Arabidopsis thaliana BXL6, Probable beta-D-xylosidase 6

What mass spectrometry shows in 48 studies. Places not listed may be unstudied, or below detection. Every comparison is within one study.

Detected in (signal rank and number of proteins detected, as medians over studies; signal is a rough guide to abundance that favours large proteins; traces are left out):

- leaf epidermis (Arabidopsis thaliana with Fusarium graminearum): rank 360 of 3600 (1 study)
- leaf epidermis: rank 620 of 3700 (1 study)
- seedling (Arabidopsis thaliana with Actinacidiphila bryophytorum): rank 800 of 2400 (1 study)
- embryo: rank 740 of 1900 (1 study)
- seedling (Arabidopsis thaliana with Actinacidiphila cocklensis): rank 870 of 2400 (1 study)
- seed: rank 1200 of 4600 (2 studies, 920 to 1600)
- leaf: rank 1000 of 3000 (7 studies, 400 to 2200)
- dry seed: rank 1100 of 2800 (1 study)
- whole plant: rank 1600 of 4800 (4 studies, 410 to 1700)
- root: rank 1800 of 5700 (6 studies, 1100 to 2300)
- shoot: rank 1700 of 5200 (4 studies, 1600 to 1800)
- seedling: rank 1700 of 3900 (18 studies, middle half 1300 to 1900)
- rosette: rank 1700 of 3800 (3 studies, 1600 to 2500)
- cell suspension culture: rank 2200 of 4800 (1 study)

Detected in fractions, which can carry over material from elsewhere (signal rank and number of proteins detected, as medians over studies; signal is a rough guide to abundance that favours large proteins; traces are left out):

- leaf, apoplastic fluid: rank 37 of 1300 (1 study)
- leaf apoplast, apoplastic fluid: rank 100 of 1400 (2 studies, 84 to 120)
- leaf apoplast, apoplastic fluid (Arabidopsis thaliana with Albugo laibachii): rank 150 of 2000 (1 study)
- leaf apoplast, apoplastic fluid (Arabidopsis thaliana with Albugo candida): rank 170 of 2000 (1 study)
- rosette, apoplast: rank 210 of 820 (1 study)
- hypocotyl, cytosol: rank 590 of 2900 (1 study)

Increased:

- leaves of 28-day-old Arabidopsis thaliana plants | pNHP2 line vs wild type | 1.6× (n=3)
- Arabidopsis thaliana cell suspension cultures | light-grown vs dark-grown | 1.7× (n=4)
- Arabidopsis thaliana Col-0 plants | carbon starvation vs control with carbon | 1.6× (n=4)

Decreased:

- apoplastic cell wall-associated proteins extracted with CaCl2 from rosettes of Arabidopsis thaliana accession N14 | cold acclimation vs non-acclimated | 1.6× (n=4)
- whole Arabidopsis thaliana plants | var1-1 mutant vs wild type, under cold stress at 12 °C | 1.9× (n=3)